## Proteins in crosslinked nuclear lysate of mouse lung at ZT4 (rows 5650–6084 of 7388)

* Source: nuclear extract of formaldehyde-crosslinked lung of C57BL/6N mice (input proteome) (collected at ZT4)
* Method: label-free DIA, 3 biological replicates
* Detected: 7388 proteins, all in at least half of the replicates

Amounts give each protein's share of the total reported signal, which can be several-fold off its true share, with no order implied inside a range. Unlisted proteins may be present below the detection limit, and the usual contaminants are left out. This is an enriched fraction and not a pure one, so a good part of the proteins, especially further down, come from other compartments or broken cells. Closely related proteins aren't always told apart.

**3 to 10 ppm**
Acacb [E9Q4Z2]; Afg3l1 [Q920A7]; Agpat1 [O35083]; Agpat5 [Q9D1E8]; Akap11 [E9Q777]; Akt3 [Q9WUA6]; Aktip [Q64362]; Aldh1a2 [Q62148]; Alg14 [Q9D081]; Alkbh7 [Q9D6Z0]; Als2cl [Q60I26]; Amotl1 [Q9D4H4]; Ang [P21570]; Ankrd49 [Q8VE42]; Ankrd54 [Q91WK7]; Aox2 [Q5SGK3]; Ap1ar [E9PYF7]; Apaf1 [O88879]; Arg2 [O08691]; Arhgap22 [Q8BL80]; Arhgap9 [Q1HDU4]; Arid4b [A2CG63]; Arl14ep [Q8BIX3]; Arl8a [Q8VEH3].
Atp6ap2 [Q9CYN9]; Atp6v1c2 [Q99L60]; Atp9a [O70228]; Atxn1 [P54254]; Atxn1l [P0C7T6]; Azi2 [Q9QYP6]; B4galnt1 [Q09200]; B4galt1 [P15535]; Bcl9l [Q67FY2]; Bicra [F8VPZ9]; Blzf1 [Q8R2X8]; Bnip3 [O55003]; Bptf [A2A654]; Brix1 [Q9DCA5]; C1qtnf7 [Q8BVD7]; C2 [P21180]; C2cd5 [Q7TPS5]; Cacna1c [Q01815]; Cacnb1 [Q8R3Z5]; Camp [P51437]; Camsap1 [A2AHC3]; Camsap2 [Q8C1B1]; Cant1 [Q8VCF1]; Capn7 [Q9R1S8].
Casp1 [P29452]; Cavin4 [A2AMM0]; Cbll1 [Q9JIY2]; Ccdc126 [Q8BIS8]; Cda [P56389]; Cdc123 [Q8CII2]; Cdc73 [Q8JZM7]; Cdk2 [P97377]; Cep43 [Q66JX5]; Cep97 [Q9CZ62]; Ces1f [Q91WU0]; Cfap36 [Q8C6E0]; Chd2 [E9PZM4]; Chm [Q9QXG2]; Chmp1a [Q921W0]; Chmp4c [Q9D7F7]; Chst14 [Q80V53]; Chuk [Q60680]; Cinp [Q9D0V8]; Clca3a1 [Q9QX15]; Clcn3 [P51791]; Clec16a [Q80U30]; Clk3 [O35492]; Cma1 [P21844].
Cnksr3 [Q8BMA3]; Cnnm4 [Q69ZF7]; Coq3 [Q8BMS4]; Cpq [Q9WVJ3]; Creld2 [Q9CYA0]; Crnkl1 [P63154]; Ctu1 [Q99J10]; Ctu2 [Q3U308]; Cwc27 [Q3TKY6]; Cxcl12 [P40224]; Cybrd1 [Q925G2]; Cyld [Q80TQ2]; Cyp4f13 [Q99N19]; Cys1 [Q8R4T1]; D3Ertd751e [Q8BGN2]; Dact3 [Q0PHV7]; Dcaf5 [Q80T85]; Ddhd1 [Q80YA3]; Decr2 [Q9WV68]; Def6 [Q8C2K1]; Dennd1a [Q8K382]; Dennd5b [A2RSQ0]; Dffb [O54788]; Dhcr7 [O88455].
Dhx35 [A2ACQ1]; Dhx8 [A2A4P0]; Dmac2l [Q9CRA7]; Dnajb12 [Q9QYI4]; Dnajc19 [Q9CQV7]; Dok1 [P97465]; Dvl3 [Q61062]; Ear1 [P97426]; Ehbp1 [Q69ZW3]; Ehmt1 [Q5DW34]; Eif2b1 [Q99LC8]; Eml3 [Q8VC03]; Ercc2 [O08811]; Ergic2 [Q9CR89]; Etv6 [P97360]; F7 [P70375]; Faah [O08914]; Fam110a [Q8R184]; Fam25a [Q8CF02]; Fam76b [Q80XP8]; Fam8a1 [Q3URQ4]; Fbxl20 [Q9CZV8]; Fbxo4 [Q8CHQ0]; Ferry3 [Q91YN0].
Fkbpl [O35450]; Foxa2 [P35583]; Fras1 [Q80T14]; Fut11 [Q8BHC9]; Fxn [O35943]; Gap43 [P06837]; Garre1 [Q8C5X1]; Gemin4 [Q6P6L6]; Gfod2 [Q9CYH5]; Gga3 [Q8BMI3]; Ggh [Q9Z0L8]; Gkap1 [Q9JMB0]; Glrx5 [Q80Y14]; Gm2a [Q60648]; Gnl2 [Q99LH1]; Golga1 [Q9CW79]; Golph3l [Q8R088]; Gpatch1 [Q9DBM1]; Gpx2 [Q9JHC0]; Gpx8 [Q9D7B7]; Gramd4 [Q8CB44]; Gstm4 [Q8R5I6]; Gstm6 [O35660]; Gtpbp3 [Q923K4].
Gusb [P12265]; H2-T23 [P06339]; Habp2 [Q8K0D2]; Hccs [P53702]; Hdac6 [Q9Z2V5]; Heatr1 [G3X9B1]; Helz2 [E9QAM5]; Herpud2 [Q9JJC9]; Hikeshi [Q9DD02]; Hk3 [Q3TRM8]; Hsd17b7 [O88736]; Hsf1 [P38532]; Ift140 [E9PY46]; Ift52 [Q62559]; Ift56 [Q8BS45]; Igha [A0A0A6YXW6]; Ikzf5 [Q8BU00]; Impact [O55091]; Ints11 [Q9CWS4]; Ints7 [Q7TQK1]; Irak1 [Q62406]; Itprip [Q3TNL8]; Jak2 [Q62120]; Jam2 [Q9JI59].
Jchain [P01592]; Kank1 [E9Q238]; Kct2 [Q8K201]; Kiaa0513 [Q8R0A7]; Kifbp [Q6ZPU9]; Klf2 [Q60843]; Klhl9 [Q6ZPT1]; Kmt2a [P55200]; Lad1 [P57016]; Lgi3 [Q8K406]; Lig1 [P37913]; Llph [Q9D945]; Lmbrd2 [Q8C561]; Lrrc41 [Q8K1C9]; Lrrc45 [Q8CIM1]; Lrrc75a [Q7TSF4]; Ltbp3 [Q61810]; Ly75 [Q60767]; Madd [Q80U28]; Mamdc2 [Q8CG85]; Man2a2 [Q8BRK9]; Map2k5 [Q9WVS7]; Map3k7 [Q62073]; Mapk8 [Q91Y86].
Mapkap1 [Q8BKH7]; Mast4 [Q811L6]; Mbl2 [P41317]; Mcm3ap [Q9WUU9]; Mcub [Q810S1]; Mdn1 [A2ANY6]; Med10 [Q9CXU0]; Med15 [Q924H2]; Med19 [Q8C1S0]; Med29 [Q9DB91]; Meis1 [Q60954]; Mettl27 [Q8BGM4]; Mical2 [Q8BML1]; Mien1 [Q9CQ86]; Mios [Q8VE19]; Mki67 [E9PVX6]; Mlkl [Q9D2Y4]; Mmtag2 [Q99LX5]; Mob3a [Q8BSU7]; Mrfap1 [Q9CQL7]; Mroh1 [E0CZ22]; Mrpl10 [Q3TBW2]; Mrpl14 [Q9D1I6]; Mrpl32 [Q9DCI9].
Mrpl40 [Q9Z2Q5]; Mrpl49 [Q9CQ40]; Mrps24 [Q9CQV5]; Mrps9 [Q9D7N3]; Msh2 [P43247]; Msto1 [Q2YDW2]; Mt-Cyb [P00158]; Mtpap [Q9D0D3]; Mtrfr [Q80VP5]; Mtss1 [Q8R1S4]; Myo1f [P70248]; Nab1 [Q61122]; Naglu [O88325]; Nanp [Q9CPT3]; Nav1 [Q8CH77]; Ncoa3 [O09000]; Nefh [P19246]; Nf2 [P46662]; Nfatc1 [O88942]; Nfya [P23708]; Nhp2 [Q9CRB2]; Nktr [P30415]; Nmd3 [Q99L48]; Nmt2 [O70311].
Nos1ap [Q9D3A8]; Npc1 [O35604]; Nr2c2 [P49117]; Nras [P08556]; Nsd3 [Q6P2L6]; Nsmce1 [Q9D720]; Nsmce4a [G3XA30]; Nsun6 [Q7TS68]; Ntmt1 [Q8R2U4]; Ogfod3 [Q9D136]; Pak1ip1 [Q9DCE5]; Pam [P97467]; Pan2 [Q8BGF7]; Patl1 [Q3TC46]; Paxx [Q8K0Y7]; Pcdhac2 [Q91Y09]; Pcdhgb6 [Q91XX4]; Pcf11 [G3X9Z4]; Pcmtd1 [P59913]; Pctp [P53808]; Pdcd2 [P46718]; Pdcl [Q9DBX2]; Pde4d [Q01063]; Pex26 [Q8BGI5].
Pfkfb3 [A2AUP4]; Pfkfb4 [Q6DTY7]; Pgpep1 [Q9ESW8]; Phka1 [P18826]; Phlpp2 [Q8BXA7]; Phospho1 [Q8R2H9]; Phyh [O35386]; Pigq [Q9QYT7]; Pip4p1 [Q3TWL2]; Pithd1 [Q8BWR2]; Pja2 [Q80U04]; Plbd2 [Q3TCN2]; Plekha6 [Q7TQG1]; Plekhg3 [Q4VAC9]; Pmvk [Q9D1G2]; Pogz [Q8BZH4]; Polr2m [Q6P6I6]; Pomp [Q9CQT5]; Ppil4 [Q9CXG3]; Ppp1r16a [Q923M0]; Ppp4r1 [Q8K2V1]; Prpf18 [Q8BM39]; Prr12 [E9PYL2]; Prxl2a [Q9CYH2].
Pus1 [Q9WU56]; Pus7 [Q91VU7]; Pxmp2 [P42925]; Qtrt2 [B8ZXI1]; Rab23 [P35288]; Rab38 [Q8QZZ8]; Rab3ip [Q68EF0]; Rabggtb [P53612]; Rad50 [P70388]; Rap1gap [A2ALS5]; Rapgef6 [Q5NCJ4]; Rasgrf2 [P70392]; Rbm27 [Q5SFM8]; Rbm6 [S4R1W5]; Rcbtb2 [Q99LJ7]; Retreg3 [Q9CQV4]; Rfc1 [P35601]; Rftn1 [Q6A0D4]; Rif1 [Q6PR54]; Riok3 [Q9DBU3]; Rmc1 [Q8VC42]; Rnaseh2b [Q80ZV0]; Rnf123 [Q5XPI3]; Rnf126 [Q91YL2].
Rnf14 [Q9JI90]; Ropn1l [Q9EQ00]; Rprd1a [Q8VDS4]; Rps6kb2 [Q9Z1M4]; Rrp12 [Q6P5B0]; Rwdd4 [Q9CPR1]; Ryr1 [E9PZQ0]; S100g [P97816]; Saa2 [P05367]; Sall1 [Q9ER74]; Saxo2 [Q8BQB6]; Sbno1 [Q689Z5]; Scnm1 [Q8K136]; Scyl3 [Q9DBQ7]; Sdhaf1 [Q3U276]; Sdr39u1 [Q5M8N4]; Sdsl [Q8R238]; Selenok [Q9JLJ1]; Sema6a [O35464]; Senp3 [Q9EP97]; Serpina10 [Q8R121]; Serpinf1 [P97298]; Setd3 [Q91WC0]; Sfrp1 [Q8C4U3].
Sgpp1 [Q9JI99]; Sh2d4a [Q9D7V1]; Sh3bp5 [Q9Z131]; Sh3bp5l [Q99LH9]; Shb [Q6PD21]; Sik3 [Q6P4S6]; Slc25a17 [O70579]; Slc25a35 [Q5SWT3]; Slc25a42 [Q8R0Y8]; Slc25a51 [Q5HZI9]; Slc30a5 [Q8R4H9]; Slc30a9 [Q5IRJ6]; Slc43a1 [Q8BSM7]; Slc43a2 [Q8CGA3]; Slc4a10 [Q5DTL9]; Smpd1 [Q04519]; Smug1 [Q6P5C5]; Snx17 [Q8BVL3]; Snx29 [Q9D3S3]; Sp2 [Q9D2H6]; Spag6 [Q9JLI7]; Spen [Q62504]; Spg11 [Q3UHA3]; Sphk1 [Q8CI15].
Spice1 [Q8C804]; Spty2d1 [Q68FG3]; Srr [Q9QZX7]; St14 [P56677]; St3gal1 [P54751]; Steep1 [Q8VDP2]; Ston2 [Q8BZ60]; Sult5a1 [Q91X36]; Svep1 [A2AVA0]; Syn2 [Q64332]; Sytl2 [Q99N50]; Taf1 [Q80UV9]; Taf12 [Q8VE65]; Tars2 [Q3UQ84]; Tasor [Q69ZR9]; Tbc1d22b [Q80VE5]; Tbck [Q8BM85]; Tcp11l2 [Q8K1H7]; Tdrd6 [P61407]; Tekt1 [Q9DAJ2]; Tep1 [P97499]; Tfe3 [Q64092]; Themis2 [Q91YX0]; Tmem100 [Q9CQG9].
Tmem143 [Q8VD26]; Tmem209 [Q8BRG8]; Tmem256 [Q5F285]; Tmem87b [Q8BKU8]; Tmlhe [Q91ZE0]; Tmx2 [Q9D710]; Tnc [Q80YX1]; Tnrc6b [Q8BKI2]; Tomm22 [Q9CPQ3]; Tomm5 [B1AXP6]; Tor2a [Q8R1J9]; Tor4a [Q8BH02]; Trex1 [Q91XB0]; Tril [Q9DBY4]; Trim26 [Q99PN3]; Trim54 [Q9ERP3]; Trmu [Q9DAT5]; Tsen34 [Q8BMZ5]; Tspan15 [F7BWT7]; Ttc17 [E9PVB5]; Txlng [Q8BHN1]; Uap1 [Q91YN5]; Ube2q1 [Q7TSS2]; Ube4b [Q9ES00].
Ufsp1 [Q9CZP0]; Uhrf1 [Q8VDF2]; Vamp7 [P70280]; Vps13d [B1ART1]; Vsir [Q9D659]; Washc3 [Q9CR27]; Wdr35 [Q8BND3]; Wdr73 [Q9CWR1]; Wdr89 [Q9D0R9]; Wfs1 [P56695]; Wipi2 [Q80W47]; Wtap [Q9ER69]; Wwc2 [Q6NXJ0]; Xirp1 [O70373]; Xpo5 [Q924C1]; Xrcc5 [P27641]; Yod1 [Q8CB27]; Yrdc [Q3U5F4]; Zap70 [P43404]; Zgpat [Q8VDM1]; Zhx2 [Q8C0C0]; Zhx3 [Q8C0Q2]; Zmiz1 [Q6P1E1]; Zmym3 [Q9JLM4].
Znf143 [O70230]; Znrd2 [P56873]; Zrsr2-ps1 [Q64707].